PDGF-B receptor capture on living mouse NIH 3T3 fibroblasts by photo-crosslinking

Recombinant PDGF-B was tagged with a trifunctional probe. The tagged ligand was bound to living mouse NIH 3T3 fibroblasts and photo-crosslinked to its receptors by brief UV light. Crosslinked complexes were then pulled down on streptavidin and identified by mass spectrometry. A Tris-quenched probe without ligand served as the control, so proteins enriched over it are candidate PDGF-B binders.

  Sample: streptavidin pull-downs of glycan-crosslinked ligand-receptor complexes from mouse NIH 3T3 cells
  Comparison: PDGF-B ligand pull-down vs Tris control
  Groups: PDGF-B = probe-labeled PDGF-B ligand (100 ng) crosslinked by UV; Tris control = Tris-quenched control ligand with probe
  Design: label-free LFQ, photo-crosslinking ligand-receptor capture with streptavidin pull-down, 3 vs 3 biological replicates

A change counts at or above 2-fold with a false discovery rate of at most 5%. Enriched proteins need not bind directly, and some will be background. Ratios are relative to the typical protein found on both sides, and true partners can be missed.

Of 656 proteins tested, 3 were enriched.

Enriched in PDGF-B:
  Pdgfrb Platelet-derived growth factor receptor beta | 4100x, 3/3 agree

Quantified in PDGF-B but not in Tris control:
  Pdgfra Platelet-derived growth factor receptor alpha | 3/3 replicates
  Pik3r1 Phosphatidylinositol 3-kinase regulatory subunit alpha | 3/3 replicates

Both PDGF receptors, beta and alpha, stand out, which fits PDGF-BB binding to both receptor chains. The p85-alpha regulatory subunit of PI3-kinase is not a surface protein. It most likely came down with the receptors because it docks on their phosphorylated tails after ligand activation.